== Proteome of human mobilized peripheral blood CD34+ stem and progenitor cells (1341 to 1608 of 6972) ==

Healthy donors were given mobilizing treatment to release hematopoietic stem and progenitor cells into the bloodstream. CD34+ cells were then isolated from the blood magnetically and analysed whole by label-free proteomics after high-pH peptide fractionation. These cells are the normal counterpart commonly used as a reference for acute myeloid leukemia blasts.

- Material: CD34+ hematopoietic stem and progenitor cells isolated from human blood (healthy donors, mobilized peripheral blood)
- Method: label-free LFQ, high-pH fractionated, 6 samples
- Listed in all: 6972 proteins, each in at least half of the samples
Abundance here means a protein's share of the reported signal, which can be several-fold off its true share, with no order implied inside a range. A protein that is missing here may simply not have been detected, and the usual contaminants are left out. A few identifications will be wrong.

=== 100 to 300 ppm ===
Gene,Accession
ABI1,Q8IZP0
ABR,Q12979
ACAA1,P09110
ACAP2,Q15057
ACOT2,P49753
ACOT7,O00154
ACP1,P24666
ACSL1,P33121
ADD1,P35611
ADD3,Q9UEY8
ADPRS,Q9NX46
AGK,Q53H12
AGL,P35573
AGO2,Q9UKV8
AHCTF1,Q8WYP5
AKAP13,Q12802
AKAP9,Q99996
ANKRD44,Q8N8A2
ANPEP,P15144
AP1B1,Q10567
AP3B1,O00203
AP3D1,O14617
APAF1,O14727
APBB1IP,Q7Z5R6
APMAP,Q9HDC9
ARAP1,Q96P48
ARHGAP15,Q53QZ3
ASH2L,Q9UBL3
ATL3,Q6DD88
ATP5MG,O75964
ATRX,P46100
BCR,P11274
BPTF,Q12830
BTK,Q06187
BZW2,Q9Y6E2
C11orf54,Q9H0W9
CAB39,Q9Y376
CAPN2,P17655
CARHSP1,Q9Y2V2
CARS1,P49589
CBFB,Q13951
CCDC22,O60826
CCDC88A,Q3V6T2
CD2AP,Q9Y5K6
CD74,P04233
CHMP1B,Q7LBR1
CHORDC1,Q9UHD1
CISD2,Q8N5K1
CLIP1,P30622
CMAS,Q8NFW8
CNP,P09543
COPS3,Q9UNS2
COX6C,P09669
CPOX,P36551
CPSF1,Q10570
CPSF2,Q9P2I0
CPSF7,Q8N684
CROCC,Q5TZA2
CSTF2T,Q9H0L4
CTNNBL1,Q8WYA6
CTSC,P53634
CTSS,P25774
DCXR,Q7Z4W1
DENR,O43583
DNAJA2,O60884
DNAJC7,Q99615
DNAJC9,Q8WXX5
DNTTIP2,Q5QJE6
DOK3,Q7L591
DTX3L,Q8TDB6
DTYMK,P23919
DYNC1I2,Q13409
EDC3,Q96F86
EIF3J,O75822
EIF4E,P06730
ELAC2,Q9BQ52
EML3,Q32P44
EPB41L2,O43491
EPS15,P42566
EPS15L1,Q9UBC2
ERLIN2,O94905
EVL,Q9UI08
FBP1,P09467
FLOT1,O75955
FRYL,O94915
G3BP2,Q9UN86
GAA,P10253
GATAD2A,Q86YP4
GCA,P28676
GEMIN5,Q8TEQ6
GIT1,Q9Y2X7
GLRX3,O76003
GLYR1,Q49A26
GMDS,O60547
GNB2,P62879
GNS,P15586
GOLGA3,Q08378
GPS1,Q13098
GRIPAP1,Q4V328
GRN,P28799
GRPEL1,Q9HAV7
GTPBP1,O00178
H2BC21,Q16778
H3C1,P68431
HDHD2,Q9H0R4
HEATR1,Q9H583
HEBP2,Q9Y5Z4
HIBADH,P31937
HMGCL,P35914
HNRNPH2,P55795
HSD17B12,Q53GQ0
IDH3B,O43837
IMPA1,P29218
INTS1,Q8N201
ITGAM,P11215
ITPR2,Q14571
JPT1,Q9UK76
JPT2,Q9H910
KLC1,Q07866
LAMTOR1,Q6IAA8
LAMTOR3,Q9UHA4
LARP7,Q4G0J3
LETM1,O95202
LMAN1,P49257
LNPEP,Q9UIQ6
LSM6,P62312
LYPLA1,O75608
LZTFL1,Q9NQ48
MAD1L1,Q9Y6D9
MAN2B1,O00754
MDN1,Q9NU22
METTL3,Q86U44
MFAP1,P55081
MICAL1,Q8TDZ2
MOGS,Q13724
MPI,P34949
MPP1,Q00013
MRPL11,Q9Y3B7
MTAP,Q13126
NAA10,P41227
NDRG1,Q92597
NDUFA2,O43678
NDUFA5,Q16718
NDUFB10,O96000
NDUFS2,O75306
NDUFV3,P56181
NELFA,Q9H3P2
NIBAN1,Q9BZQ8
NIPSNAP2,O75323
NMT1,P30419
NOP10,Q9NPE3
NTPCR,Q9BSD7
NUP107,P57740
NUP133,Q8WUM0
NXF1,Q9UBU9
OARD1,Q9Y530
OCIAD1,Q9NX40
OGFR,Q9NZT2
OGT,O15294
OSGEP,Q9NPF4
PABPC4,Q13310
PAXX,Q9BUH6
PBXIP1,Q96AQ6
PECAM1,P16284
PFDN6,O15212
PHF6,Q8IWS0
PIN1,Q13526
PITPNB,P48739
PKN1,Q16512
PLAA,Q9Y263
PMPCB,O75439
PNPO,Q9NVS9
POGZ,Q7Z3K3
POLR1A,O95602
PPAT,Q06203
PPIF,P30405
PPP1CB,P62140
PPP1R18,Q6NYC8
PPP1R21,Q6ZMI0
PPP3CA,Q08209
PPP4R1,Q8TF05
PPP6R1,Q9UPN7
PRKCD,Q05655
PRKG2,Q13237
PRKRIP1,Q9H875
PRMT5,O14744
PRRC2A,P48634
PRTN3,P24158
PSMB6,P28072
PSMD9,O00233
PSME3,P61289
PTK2B,Q14289
PTPN23,Q9H3S7
QKI,Q96PU8
RAB1B,Q9H0U4
RAB24,Q969Q5
RAB2A,P61019
RAB5C,P51148
RAB8A,P61006
RAP1GDS1,P52306
RBM12,Q9NTZ6
RBM27,Q9P2N5
RFC3,P40938
RNMT,O43148
RNPS1,Q15287
ROCK2,O75116
RPA3,P35244
RPS6KA3,P51812
RSF1,Q96T23
S100A12,P80511
SACM1L,Q9NTJ5
SEC16A,O15027
SEC23A,Q15436
SEPHS1,P49903
SEPTIN11,Q9NVA2
SH3KBP1,Q96B97
SIPA1,Q96FS4
SMAP,O00193
SMARCB1,Q12824
SNX1,Q13596
SPAG9,O60271
SRP54,P61011
SRSF10,O75494
SRSF11,Q05519
SSR4,P51571
STAG2,Q8N3U4
STK26,Q9P289
STK4,Q13043
STRN,O43815
SUCLG2,Q96I99
SUGP2,Q8IX01
TBC1D5,Q92609
TIMM13,Q9Y5L4
TIMM44,O43615
TMEM43,Q9BTV4
TPD52,P55327
TRMT10C,Q7L0Y3
TRMT112,Q9UI30
TRRAP,Q9Y4A5
TSFM,P43897
TSTD1,Q8NFU3
UBA7,P41226
UBE2O,Q9C0C9
UBXN1,Q04323
UBXN4,Q92575
UCHL3,P15374
UFL1,O94874
UFM1,P61960
UROD,P06132
USP10,Q14694
USP15,Q9Y4E8
USP47,Q96K76
USP48,Q86UV5
USP9X,Q93008
VCPIP1,Q96JH7
VPS26A,O75436
VPS4B,O75351
WARS2,Q9UGM6
WASHC4,Q2M389
WDR44,Q5JSH3
WDR82,Q6UXN9
WTAP,Q15007
XAB2,Q9HCS7
XPO7,Q9UIA9
ZC3H14,Q6PJT7
ZC3H18,Q86VM9
ZNF787,Q6DD87
ZZEF1,O43149